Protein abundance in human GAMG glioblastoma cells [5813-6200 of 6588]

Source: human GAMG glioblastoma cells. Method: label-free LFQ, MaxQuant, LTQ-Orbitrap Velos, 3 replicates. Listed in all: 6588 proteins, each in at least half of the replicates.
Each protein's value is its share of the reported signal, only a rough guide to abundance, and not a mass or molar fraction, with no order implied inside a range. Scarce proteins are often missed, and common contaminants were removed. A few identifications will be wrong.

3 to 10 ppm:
  AADAT
  ABCA3
  ADH4
  AGT
  AKT1S1
  ALKBH4
  ALKBH8
  ALS2
  ANK3
  AP5B1
  ARHGAP19
  ARHGAP21
  ASB9
  ASGR2
  ATG4A
  BAG4
  BLOC1S2
  BMI1
  BNIP3L
  BRI3BP
  BRMS1L
  C19orf25
  CAMSAP3
  CARD19
  CASP2
  CBS
  CBX6
  CCDC97
  CCNL1
  CD2BP2
  CDAN1
  CDC34
  CDR2
  CHCHD1
  CHD9
  CHKA
  CIAO3
  CIC
  CLGN
  CLK1
  CLMN
  CLYBL
  CNNM4
  CRTC2
  CSGALNACT2
  CTCF
  CTDSPL
  CTDSPL2
  CTSH
  CUTC
  CXADR
  CYHR1
  DCAF16
  DGKZ
  DHRS7B
  DHX34
  DLG3
  DLG5
  DMAC2L
  DROSHA
  DSC2
  DSN1
  DUS1L
  DYNC2I2
  EGLN1
  EI24
  ELP6
  ENPP4
  EPHX2
  ERAL1
  ESCO2
  ESS2
  FAM221A
  FARP1
  FKRP
  GDPD1
  GGA2
  GIPC2
  GNG2
  GPCPD1
  GPX2
  GRAMD1A
  GTF2H3
  HMGXB4
  HYPK
  IFT70A/IFT70B
  IGF1R
  IGFBP2
  ING1
  INO80
  INPP5B
  INSR
  ITGB3BP
  ITPKA
  JMJD7/PLA2G4B
  KAT6A
  KCNN4
  KIF6
  KIF7
  KLHL42
  KSR1
  MAGI1
  MARF1
  MARS2
  MASTL
  MBD4
  MCRS1
  MEAF6
  METTL14
  METTL17
  MMAA
  MRGBP
  MRPS18C
  MRS2
  MSL1
  MTFMT
  MYO1D
  MYO5B
  NAGA
  NCOA6
  NHS
  NOS1AP
  NPRL3
  NRDE2
  NRF1
  NSD1
  NSL1
  NUDT11
  NUDT8
  ORC1
  PAGR1
  PCBD2
  PDCD7
  PECR
  PEG10
  PEX16
  PHF14
  PHF23
  PKN3
  PLAUR
  PLEKHG3
  POLG2
  POLR3F
  POLR3H
  POU2F1
  PRKCQ
  PRKCZ
  PRXL2B
  Q6ZSR9 (Uncharacterized protein FLJ45252)
  R3HCC1L
  RAB33B
  RAB8B
  RABL3
  RC3H1
  RCE1
  REEP6
  RGPD5/RGPD8
  RHOB
  RIPK2
  RNFT1
  RPP25L
  RUBCN
  SAP130
  SAP30
  SELENOF
  SENP2
  SERGEF
  SETMAR
  SH3PXD2B
  SIRT1
  SLC26A2
  SLC35E1
  SLC9A1
  SLFN11
  SLIT3
  SMYD3
  SNF8
  SNTB1
  SPINT1
  SPTLC3
  STRIP2
  SV2A
  TAB3
  TAF1
  TAOK2
  TAPBPL
  TDRD3
  TGFBR2
  TGS1
  THEM4
  TIMM10B
  TLK1
  TMED3
  TMEM35B
  TMEM50B
  TMEM68
  TMEM94
  TNRC18
  TOP3A
  TPCN1
  TRABD
  TRAPPC6B
  TRIM65
  TRMT10A
  TSR2
  TTC17
  TUBA8
  TULP3
  TUSC3
  TYW1/TYW1B
  UBE2J1
  UBQLN4
  UGGT2
  ULK3
  UQCRQ
  UVRAG
  WDR53
  WDR89
  XPA
  XPR1
  ZBTB40
  ZFC3H1
  ZFHX3
  ZMYND11
  ZNF217
  ZNF277
  ZNF280C
  ZNF609
  ZNF644
  ZNF768
  ZRSR2

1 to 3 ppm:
  ABCC3
  ABCD4
  ABHD3
  ACBD7
  ADCY6
  ADGRL2
  AIG1
  AKAP11
  AMMECR1
  AP1S3
  APC
  ARHGEF16
  ASB6
  B4DJJ3 (cDNA FLJ52307)
  B4DUE0 (Tetratricopeptide repeat protein 38)
  BACC1
  BCL9L
  BDH2
  BICC1
  CARNMT1
  CBLL1
  CCNB2
  CENPC
  CISD3
  CIZ1
  CLP1
  COMMD1
  COQ8A
  DGCR8
  DSCC1
  DVL1/DVL1P1
  EIF2AK3
  EMSY
  ENTPD6
  EPCAM
  FBLIM1
  FKBP11
  GCHFR
  GEMIN2
  GMIP
  GNPTG
  GSTCD
  GTSE1
  HDAC4
  HID1
  HMGN5
  HRH1
  IFT57
  INPP4B
  IPP
  KAT5
  KDM5B
  KIAA0864
  KIAA1143
  KIAA1191
  KIF1A
  KLHL11
  KLHL13
  L3MBTL3
  LIAS
  LIFR
  LIN28B
  LPIN2
  LRRC8D
  MAN2A2
  MED22
  METTL26
  MMTAG2
  MRPL33
  MYO15B
  NAPB
  NARF
  NCAM1
  NCOA3
  NKAPD1
  NOM1
  NR2F6
  NSMCE2
  NUBPL
  NUMBL
  OBI1
  ORF1
  OSBPL7
  OTULINL
  PALMD
  PCDHGB2
  PEAK1
  PEG3
  PIGA
  PLCG2
  POLI
  POMGNT2
  PPIL3
  PPP3CC
  PRDM10
  PRKAA2
  PSEN1
  PTEN
  PTGS2
  PUS7L
  PXMP4
  RAB2B
  RANBP10
  RAPGEF2
  RAVER2
  RECQL4
  RFNG
  RFT1
  RNASEL
  ROR2
  RRN3
  RSBN1L
  RTKN
  RTL8C/RTL8A/RTL8B
  SCAI
  SECISBP2L
  SELENOS
  SFMBT1
  SFXN4
  SH2B1
  SHB
  SLC25A19
  SLC25A25
  SMCR8
  SMTN
  SPDL1
  SPTY2D1
  SUPT20H
  SYNE3
  TAB2
  TANGO6
  TFPI
  TMCO4
  TMEM161B
  TMEM259
  TMT1A
  TNFAIP3
  TRAF7
  TRIM9
  TRMT13
  TRMT2B
  TSPAN15
  TTI2
  UBN2
  UBTD1
  UBXN2A
  UGT2B17/UGT2B15
  WDR83
  WDTC1
  WIPF1
  WWOX
  ZDHHC6
  ZNF281
  ZNF292
  ZNF574
  ZNF687
  ZNF845